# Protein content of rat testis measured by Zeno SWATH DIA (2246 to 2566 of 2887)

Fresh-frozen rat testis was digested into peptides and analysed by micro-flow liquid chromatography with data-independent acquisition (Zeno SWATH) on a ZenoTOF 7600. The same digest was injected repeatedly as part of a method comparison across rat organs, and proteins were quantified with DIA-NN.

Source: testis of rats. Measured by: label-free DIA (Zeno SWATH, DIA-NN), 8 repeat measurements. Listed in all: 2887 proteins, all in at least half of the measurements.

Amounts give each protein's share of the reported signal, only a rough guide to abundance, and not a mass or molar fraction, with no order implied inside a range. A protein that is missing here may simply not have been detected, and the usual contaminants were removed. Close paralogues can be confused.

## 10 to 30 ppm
Aacs (Acetoacetyl-CoA synthetase) [Q9JMI1]; Aarsd1 (Alanyl-tRNA editing protein Aarsd1) [Q5XI97]; Abi1 (Abl interactor 1) [Q9QZM5]; Abtb2 (Ankyrin repeat and BTB/POZ domain-containing protein 2) [O08764]; Acadsb (Short/branched chain specific acyl-CoA dehydrogenase, mitochondrial) [P70584]; Acap2 (Arf-GAP with coiled-coil, ANK repeat and PH domain-containing protein 2) [Q5FVC7]; Acbd5 (Acyl-CoA-binding domain-containing protein 5) [A0FKI7]; Acox3 (Peroxisomal acyl-coenzyme A oxidase 3) [Q63448]; Acp2 (Lysosomal acid phosphatase) [P20611]; Acsl4 (Long-chain-fatty-acid--CoA ligase 4) [O35547]; Actrt1 (Actin-related protein T1) [Q5XIK1]; Adam10 (Disintegrin and metalloproteinase domain-containing protein 10) [Q10743]; Adam5 (Disintegrin and metalloproteinase domain-containing protein 5) [Q5BK84]; Adh4 (All-trans-retinol dehydrogenase [NAD(+)] ADH4) [Q64563]; Ak8 (Adenylate kinase 8) [Q68FP8]; Akap7 (A-kinase anchor protein 7 isoforms delta and gamma) [Q6JP77]; Akap8 (A-kinase anchor protein 8) [Q63014]; Alcam (CD166 antigen) [O35112]; Aldh5a1 (Succinate-semialdehyde dehydrogenase, mitochondrial) [P51650]; Alkbh3 (Alpha-ketoglutarate-dependent dioxygenase alkB homolog 3) [Q5XIC8]; Amdhd2 (N-acetylglucosamine-6-phosphate deacetylase) [Q5BJY6]; Aplp2 (Amyloid beta precursor like protein 2) [P15943]; Arfip2 (Arfaptin-2) [Q6AY65]; Arhgef1 (Rho guanine nucleotide exchange factor 1) [Q9Z1I6]; Atp6v0a1 (V-type proton ATPase 116 kDa subunit a 1) [P25286]; Babam1 (BRISC and BRCA1-A complex member 1) [Q5XIJ6].
Bbs2 (BBSome complex member BBS2) [Q99MH9]; Bckdhb (2-oxoisovalerate dehydrogenase subunit beta, mitochondrial) [P35738]; Bod1 (Biorientation of chromosomes in cell division protein 1) [Q6AYJ2]; Bpnt2 (Golgi-resident adenosine 3',5'-bisphosphate 3'-phosphatase) [D4AD37]; Btd (Biotinidase) [Q5FVF9]; Bysl (Bystin) [Q80WL2]; Cage1 (Cancer-associated gene 1 protein homolog) [Q66HB6]; Cand2 (Cullin-associated NEDD8-dissociated protein 2) [Q9R0L4]; Cc2d1b (Coiled-coil and C2 domain-containing protein 1B) [Q5FVK6]; Ccdc181 (Coiled-coil domain-containing protein 181) [Q6AYN9]; Ccdc39 (Coiled-coil domain-containing protein 39) [D3Z8K2]; Ccdc93 (Coiled-coil domain-containing protein 93) [Q5BJT7]; Ccnh (Cyclin-H) [Q9R1A0]; Cd99l2 (CD99 antigen-like protein 2) [Q8R1R5]; Cdc26 (Anaphase-promoting complex subunit CDC26) [Q6YDN7]; Cdc73 (Parafibromin) [Q4V8C8]; Cdh2 (Cadherin-2) [Q9Z1Y3]; Cdipt (CDP-diacylglycerol--inositol 3-phosphatidyltransferase) [P70500]; Cdk1 (Cyclin-dependent kinase 1) [P39951]; Cdk12 (Cyclin-dependent kinase 12) [Q3MJK5]; Cdk17 (Cyclin-dependent kinase 17) [O35831]; Cdk7 (Cyclin-dependent kinase 7) [P51952]; Cdk9 (Cyclin-dependent kinase 9) [Q641Z4]; Cds2 (Phosphatidate cytidylyltransferase 2) [Q91XU8]; Cep43 (Centrosomal protein 43) [Q4V7C1]; Cfap20 (Cilia- and flagella-associated protein 20) [Q499T7].
Chkb (Choline/ethanolamine kinase) [O54783]; Chmp5 (Charged multivesicular body protein 5) [Q4QQV8]; Chp1 (Calcineurin B homologous protein 1) [P61023]; Clcc1 (Chloride channel CLIC-like protein 1) [Q9WU61]; Clcn7 (H(+)/Cl(-) exchange transporter 7) [P51799]; Cnot9 (CCR4-NOT transcription complex subunit 9) [Q5PQL2]; Commd5 (COMM domain-containing protein 5) [Q9ERR2]; Coq8a (Atypical kinase COQ8A, mitochondrial) [Q5BJQ0]; Cpb2 (Carboxypeptidase B2) [Q9EQV9]; Creb1 (Cyclic AMP-responsive element-binding protein 1) [P15337]; Creld1 (Protein disulfide isomerase Creld1) [Q4V7F2]; Crnkl1 (Crooked neck-like protein 1) [P63155]; Csrp2 (Cysteine and glycine-rich protein 2) [Q62908]; Ctnnb1 (Catenin beta-1) [Q9WU82]; Cttnbp2 (Cortactin-binding protein 2) [Q2IBD4]; Cygb (Cytoglobin) [Q921A4]; Cyp20a1 (Cytochrome P450 20A1) [Q6P7D4]; Dbn1 (Drebrin) [Q07266]; Ddc (Aromatic-L-amino-acid decarboxylase) [P14173]; Ddi1 (Protein DDI1 homolog 1) [A0JPP7]; Dhcr24 (Delta(24)-sterol reductase) [Q5BQE6]; Dhps (Deoxyhypusine synthase) [Q6AY53]; Dhx36 (ATP-dependent DNA/RNA helicase DHX36) [D4A2Z8]; Dnajc5 (DnaJ homolog subfamily C member 5) [P60905]; Dnajc5b (DnaJ homolog subfamily C member 5B) [D3ZD82]; Dnmbp (Dynamin-binding protein) [M0R4F8].
Drc3 (Dynein regulatory complex subunit 3) [Q5XI54]; Dus3l (tRNA-dihydrouridine(47) synthase [NAD(P)(+)]-like) [Q3KRC5]; Dvl1 (Segment polarity protein dishevelled homolog DVL-1) [Q9WVB9]; Dym (Dymeclin) [B4F766]; Dync1i1 (Cytoplasmic dynein 1 intermediate chain 1) [Q63100]; Elavl2 (ELAV-like protein 2) [Q8CH84]; Enpp5 (Ectonucleotide pyrophosphatase/phosphodiesterase family member 5) [P84039]; Epm2a (Laforin) [Q91XQ2]; Epn2 (Epsin-2) [Q9Z1Z3]; Erc2 (ERC protein 2) [Q8K3M6]; Exoc6 (Exocyst complex component 6) [O54923]; Exosc9 (Exosome complex component RRP45) [Q4QR75]; Fam24a (Protein FAM24A) [B1WBS9]; Fbxl20 (F-box/LRR-repeat protein 20) [Q9QZH7]; Fmc1 (Protein FMC1 homolog) [Q4G012]; Gadd45gip1 (Large ribosomal subunit protein mL64) [Q5XJW2]; Gbp2 (Guanylate-binding protein 2) [Q63663]; Gfm2 (Ribosome-releasing factor 2, mitochondrial) [Q5BJP6]; Ggn (Gametogenetin) [Q66HC8]; Ggnbp2 (Gametogenetin-binding protein 2) [Q6GVH5]; Ggps1 (Geranylgeranyl pyrophosphate synthase) [Q6F596]; Gipc1 (PDZ domain-containing protein GIPC1) [Q9Z254]; Gmppa (Mannose-1-phosphate guanylyltransferase regulatory subunit alpha) [Q5XIC1]; Gnai1 (Guanine nucleotide-binding protein G(i) subunit alpha-1) [P10824]; Golim4 (Golgi integral membrane protein 4) [Q5BJK8]; Gosr2 (Golgi SNAP receptor complex member 2) [O35165].
Gpcpd1 (Glycerophosphocholine phosphodiesterase GPCPD1) [Q80VJ4]; Gpt (Alanine aminotransferase 1) [P25409]; Grb14 (Growth factor receptor-bound protein 14) [O88900]; Grb2 (Growth factor receptor-bound protein 2) [P62994]; Gtf2h3 (General transcription factor IIH subunit 3) [Q561R7]; Gusb (Beta-glucuronidase) [P06760]; Hapln2 (Hyaluronan and proteoglycan link protein 2) [Q9ESM2]; Hexim1 (Protein HEXIM1) [Q5M9G1]; Homer3 (Homer protein homolog 3) [Q9Z2X5]; Hsd17b3 (17-beta-hydroxysteroid dehydrogenase type 3) [O54939]; Htt (Huntingtin) [P51111]; Igfals (Insulin-like growth factor-binding protein complex acid labile subunit) [P35859]; Ints11 (Integrator complex subunit 11) [Q3MHC2]; Ip6k1 (Inositol hexakisphosphate kinase 1) [Q9ESM0]; Isca1 (Iron-sulfur cluster assembly 1 homolog, mitochondrial) [Q80W96]; Isoc2 (Isochorismatase domain-containing protein 2) [Q5U3Z3]; Itm2c (Integral membrane protein 2C) [Q5PQL7]; Itpr2 (Inositol 1,4,5-trisphosphate-gated calcium channel ITPR2) [P29995]; Itsn1 (Intersectin-1) [Q9WVE9]; Kank2 (KN motif and ankyrin repeat domain-containing protein 2) [D3ZD05]; Kif2b (Kinesin-like protein KIF2B) [Q5XI51]; Kifc1 (Kinesin-like protein KIFC1) [Q5XI63]; Klc4 (Kinesin light chain 4) [Q5PQM2]; Kras (GTPase KRas) [P08644]; Krt19 (Keratin, type I cytoskeletal 19) [Q63279]; Lamtor3 (Ragulator complex protein LAMTOR3) [Q5U204].
Lmod1 (Leiomodin-1) [A0A0G2K0D3]; Lonp2 (Lon protease homolog 2, peroxisomal) [Q3MIB4]; Lpl (Lipoprotein lipase) [Q06000]; Lrrfip1 (Leucine-rich repeat flightless-interacting protein 1) [Q66HF9]; Lyrm1 (LYR motif-containing protein 1) [B2RYU8]; Maea (E3 ubiquitin-protein transferase MAEA) [Q5RKJ1]; Maip1 (m-AAA protease-interacting protein 1, mitochondrial) [Q6AY04]; Manba (Beta-mannosidase) [Q4FZV0]; Mapk8ip3 (C-Jun-amino-terminal kinase-interacting protein 3) [E9PSK7]; Mapre2 (Microtubule-associated protein RP/EB family member 2) [Q3B8Q0]; Mavs (Mitochondrial antiviral-signaling protein) [Q66HG9]; Mcm6 (DNA replication licensing factor MCM6) [Q62724]; Mea1 (Male-enhanced antigen 1) [Q5FVH7]; Mecp2 (Methyl-CpG-binding protein 2) [Q00566]; Mecr (Enoyl-[acyl-carrier-protein] reductase, mitochondrial) [Q9Z311]; Mettl26 (Methyltransferase-like 26) [Q497C3]; Mff (Mitochondrial fission factor) [Q4KM98]; Mre11 (Double-strand break repair protein MRE11) [Q9JIM0]; Mroh7 (Maestro heat-like repeat-containing protein family member 7) [A2RUW0]; Mrpl10 (Large ribosomal subunit protein uL10m) [P0C2C4]; Mrpl16 (Large ribosomal subunit protein uL16m) [Q5M818]; Mrpl23 (Large ribosomal subunit protein uL23m) [Q63750]; Mrpl24 (Large ribosomal subunit protein uL24m) [Q66H47]; Mrpl3 (Large ribosomal subunit protein uL3m) [P18665]; Mrpl40 (Large ribosomal subunit protein mL40) [P83565]; Mrpl41 (Large ribosomal subunit protein mL41) [Q5BJX1].
Mrpl42 (Large ribosomal subunit protein mL42) [P0C2B9]; Mrpl46 (Large ribosomal subunit protein mL46) [Q5RK00]; Mrpl9 (Large ribosomal subunit protein bL9m) [Q641X9]; Mrps15 (Small ribosomal subunit protein uS15m) [Q5XI37]; Mrps7 (Small ribosomal subunit protein uS7m) [Q5I0K8]; Msra (Mitochondrial peptide methionine sulfoxide reductase) [Q923M1]; Mt2 (Metallothionein-2) [P04355]; Mtfr1 (Mitochondrial fission regulator 1) [G3V9A7]; Mtmr12 (Myotubularin-related protein 12) [Q5FVM6]; Mtor (Serine/threonine-protein kinase mTOR) [P42346]; Myo5a (Unconventional myosin-Va) [Q9QYF3]; Myo9b (Unconventional myosin-IXb) [Q63358]; Nadk2 (NAD kinase 2, mitochondrial) [Q1HCL7]; Nat1 (Arylamine N-acetyltransferase 1) [P50297]; Ndrg2 (Protein NDRG2) [Q8VBU2]; Ndufaf4 (NADH dehydrogenase [ubiquinone] 1 alpha subcomplex assembly factor 4) [Q9NQR8]; Ndufaf7 (Protein arginine methyltransferase NDUFAF7, mitochondrial) [Q5XI79]; Nf1 (Neurofibromin) [P97526]; Nfia (Nuclear factor 1 A-type) [P09414]; Nif3l1 (NIF3-like protein 1) [Q4V7D6]; Nsdhl (Sterol-4-alpha-carboxylate 3-dehydrogenase, decarboxylating) [Q5PPL3]; Nsmce1 (Non-structural maintenance of chromosomes element 1 homolog) [Q499U6]; Nup153 (Nuclear pore complex protein Nup153) [P49791]; Nup155 (Nuclear pore complex protein Nup155) [P37199]; Nup210 (Nuclear pore membrane glycoprotein 210) [P11654]; Nup35 (Nucleoporin NUP35) [Q68FY1].
Nup58 (Nucleoporin p58/p45) [P70581]; Ogfr (Opioid growth factor receptor) [Q9QXY4]; Ogt (UDP-N-acetylglucosamine--peptide N-acetylglucosaminyltransferase 110 kDa subunit) [P56558]; Orc4 (Origin recognition complex subunit 4) [Q6P9Z8]; Osbpl1a (Oxysterol-binding protein-related protein 1) [Q8K4M9]; Paip2 (Polyadenylate-binding protein-interacting protein 2) [Q6AXZ0]; Palm (Paralemmin-1) [Q920Q0]; Pank4 (4'-phosphopantetheine phosphatase) [Q923S8]; Pcolce (Procollagen C-endopeptidase enhancer 1) [O08628]; Pdcl3 (Phosducin-like protein 3) [Q4KLJ8]; Pde12 (2',5'-phosphodiesterase 12) [Q6AXQ5]; Pdk1 ([Pyruvate dehydrogenase (acetyl-transferring)] kinase isozyme 1, mitochondrial) [Q63065]; Pdk2 ([Pyruvate dehydrogenase (acetyl-transferring)] kinase isozyme 2, mitochondrial) [Q64536]; Pdlim2 (PDZ and LIM domain protein 2) [Q6AYD6]; Pdlim4 (PDZ and LIM domain protein 4) [P36202]; Pds5a (Sister chromatid cohesion protein PDS5 homolog A) [A4L9P7]; Phf10 (PHD finger protein 10) [Q4V7A6]; Pick1 (PRKCA-binding protein) [Q9EP80]; Pik3r4 (Phosphoinositide 3-kinase regulatory subunit 4) [P0C0R5]; Pip4p1 (Type 1 phosphatidylinositol 4,5-bisphosphate 4-phosphatase) [Q5PPM8]; Plcb3 (1-phosphatidylinositol 4,5-bisphosphate phosphodiesterase beta-3) [Q99JE6]; Pld3 (5'-3' exonuclease PLD3) [Q5FVH2]; Plgrkt (Plasminogen receptor (KT)) [D4ACN8]; Plxna3 (Plexin-A3) [D3ZPX4]; Pofut1 (GDP-fucose protein O-fucosyltransferase 1) [Q6EV70]; Pold2 (DNA polymerase delta subunit 2) [Q6AXY4].
Polr2g (DNA-directed RNA polymerase II subunit RPB7) [P62489]; Ppp1r10 (Serine/threonine-protein phosphatase 1 regulatory subunit 10) [O55000]; Ppp1r9a (Neurabin-1) [O35867]; Ppp3r1 (Calcineurin subunit B type 1) [P63100]; Pqbp1 (Polyglutamine-binding protein 1) [Q6PCT5]; Prkag1 (5'-AMP-activated protein kinase subunit gamma-1) [P80385]; Prkd2 (Serine/threonine-protein kinase D2) [Q5XIS9]; Prnp (Major prion protein) [P13852]; Prpf38b (Pre-mRNA-splicing factor 38B) [Q6AXY7]; Prrc1 (Protein PRRC1) [Q3T1I4]; Psmb8 (Proteasome subunit beta type-8) [P28064]; Psph (Phosphoserine phosphatase) [Q5M819]; Ptbp3 (Polypyrimidine tract-binding protein 3) [Q9Z118]; Ptpre (Receptor-type tyrosine-protein phosphatase epsilon) [B2GV87]; Ptprs (Receptor-type tyrosine-protein phosphatase S) [Q64605]; Pwwp3a (PWWP domain-containing DNA repair factor 3A) [B1H224]; Pycr3 (Pyrroline-5-carboxylate reductase 3) [Q5PQJ6]; Q4QQT5 (Probable isocitrate dehydrogenase [NAD] gamma 2, mitochondrial); Q5RJT0 (Ashwin); Rab13 (Ras-related protein Rab-13) [P35286]; Rab43 (Ras-related protein Rab-43) [Q53B90]; Rab8b (Ras-related protein Rab-8B) [P70550]; Rabep1 (Rab GTPase-binding effector protein 1) [O35550]; Rabggtb (Geranylgeranyl transferase type-2 subunit beta) [Q08603]; Rae1 (mRNA export factor) [Q3SWS8]; Ralgapb (Ral GTPase-activating protein subunit beta) [P86410].
Rbm10 (RNA-binding protein 10) [P70501]; Rhob (Rho-related GTP-binding protein RhoB) [P62747]; Rhot2 (Mitochondrial Rho GTPase 2) [Q7TSA0]; Ribc1 (RIB43A-like with coiled-coils protein 1) [Q6AYL4]; Rnf181 (E3 ubiquitin-protein ligase RNF181) [Q6AXU4]; Rock1 (Rho-associated protein kinase 1) [Q63644]; Rogdi (Protein rogdi homolog) [Q4V7D2]; Rtf2 (Replication termination factor 2) [Q3T1J8]; Rwdd4 (RWD domain-containing protein 4) [Q569B7]; Ryr1 (Ryanodine receptor 1) [F1LMY4]; Scrn2 (Secernin-2) [Q6AYR8]; Sde2 (UBL fusion protein SDE2) [Q5BJN8]; Sec14l2 (SEC14-like protein 2) [Q99MS0]; Septin12 (Septin-12) [Q4V8G5]; Sf3b4 (Splicing factor 3B subunit 4) [Q6AYL5]; Sgpl1 (Sphingosine-1-phosphate lyase 1) [Q8CHN6]; Sh3gl2 (Endophilin-A1) [O35179]; Sh3glb2 (Endophilin-B2) [Q5PPJ9]; Sirt5 (NAD-dependent protein deacylase sirtuin-5, mitochondrial) [Q68FX9]; Slc12a9 (Solute carrier family 12 member 9) [Q66HR0]; Slc14a1 (Urea transporter 1) [P97689]; Slc44a1 (Choline transporter-like protein 1) [Q8VII6]; Smc1a (Structural maintenance of chromosomes protein 1A) [Q9Z1M9]; Smpd2 (Sphingomyelin phosphodiesterase 2) [Q9ET64]; Snrpc (U1 small nuclear ribonucleoprotein C) [D3ZCL3]; Spata21 (Spermatogenesis-associated protein 21) [Q68A65].
Spata31f3 (Protein SPATA31F3) [Q642A3]; Spmip8 (Sperm microtubule inner protein 8) [Q6IMG9]; Spon1 (Spondin-1) [P35446]; Spryd7 (SPRY domain-containing protein 7) [Q5M7T2]; Srcin1 (SRC kinase signaling inhibitor 1) [Q9QXY2]; Stag3 (Cohesin subunit SA-3) [Q99M76]; Stat3 (Signal transducer and activator of transcription 3) [P52631]; Steap3 (Metalloreductase STEAP3) [Q5RKL5]; Stk3 (Serine/threonine-protein kinase 3) [O54748]; Stn1 (CST complex subunit STN1) [Q6AYD2]; Strbp (Spermatid perinuclear RNA-binding protein) [Q9JKU6]; Stx4 (Syntaxin-4) [Q08850]; Stx5 (Syntaxin-5) [Q08851]; Stx7 (Syntaxin-7) [O70257]; Stx8 (Syntaxin-8) [Q9Z2Q7]; Sult1d1 (Sulfotransferase 1 family member D1) [G3V9R3]; Surf1 (Surfeit locus protein 1) [Q9QXU2]; Swi5 (DNA repair protein SWI5 homolog) [Q63ZV7]; Sycp1 (Synaptonemal complex protein 1) [Q03410]; Syf2 (Pre-mRNA-splicing factor SYF2) [Q4QRB2]; Synj1 (Synaptojanin-1) [Q62910]; Synpo2 (Synaptopodin-2) [D4A702]; Synrg (Synergin gamma) [Q9JKC9]; Taco1 (Translational activator of cytochrome c oxidase 1) [B2RYT9]; Tars2 (Threonine--tRNA ligase, mitochondrial) [Q68FW7]; Tdp2 (Tyrosyl-DNA phosphodiesterase 2) [Q3T1H5].
Tdrd3 (Tudor domain-containing protein 3) [Q66HC1]; Tdrd5 (Tudor domain-containing protein 5) [B4F7C4]; Tesmin (Tesmin) [Q5XHX9]; Tex14 (Inactive serine/threonine-protein kinase TEX14) [F1M5M3]; Tgfb1i1 (Transforming growth factor beta-1-induced transcript 1 protein) [Q99PD6]; Timm10 (Mitochondrial import inner membrane translocase subunit Tim10) [P62074]; Tm9sf1 (Transmembrane 9 superfamily member 1) [Q66HF2]; Tmco1 (Calcium load-activated calcium channel) [Q5I0H4]; Tmed3 (Transmembrane emp24 domain-containing protein 3) [Q6AY25]; Tmem33 (Transmembrane protein 33) [Q9Z142]; Tmlhe (Trimethyllysine dioxygenase, mitochondrial) [Q91ZW6]; Tpst1 (Protein-tyrosine sulfotransferase 1) [Q3KR92]; Trappc2l (Trafficking protein particle complex subunit 2-like protein) [B2RYU6]; Tssc4 (U5 small nuclear ribonucleoprotein TSSC4) [Q5XIB1]; Ttc19 (Tetratricopeptide repeat protein 19, mitochondrial) [D4A6D7]; Ttc5 (Tetratricopeptide repeat protein 5) [Q5BK48]; Txnip (Thioredoxin-interacting protein) [Q5M7W1]; Ubap1 (Ubiquitin-associated protein 1) [Q5XIS7]; Ubqlnl (Ubiquilin-like protein) [Q5XIP4]; Ubr5 (E3 ubiquitin-protein ligase UBR5) [Q62671]; Ubtf (Nucleolar transcription factor 1) [P25977]; Ufsp2 (Ufm1-specific protease 2) [Q5XIB4]; Uimc1 (BRCA1-A complex subunit RAP80) [Q5PQK4]; Usp10 (Ubiquitin carboxyl-terminal hydrolase 10) [Q3KR59]; Usp4 (Ubiquitin carboxyl-terminal hydrolase 4) [B2GUZ1]; Vcan (Versican core protein) [Q9ERB4].
Vkorc1l1 (Vitamin K epoxide reductase complex subunit 1-like protein 1) [Q6TEK3]; Vps33a (Vacuolar protein sorting-associated protein 33A) [Q63615]; Vps52 (Vacuolar protein sorting-associated protein 52 homolog) [O55166]; Vti1a (Vesicle transport through interaction with t-SNAREs homolog 1A) [Q9JI51]; Washc1 (WASH complex subunit 1) [B2RYF7]; Washc2 (WASH complex subunit 2) [Q80X08]; Wdr7 (WD repeat-containing protein 7) [Q9ERH3]; Wipf3 (WAS/WASL-interacting protein family member 3) [Q9Z0G8]; Ylpm1 (YLP motif-containing protein 1) [P0CB49].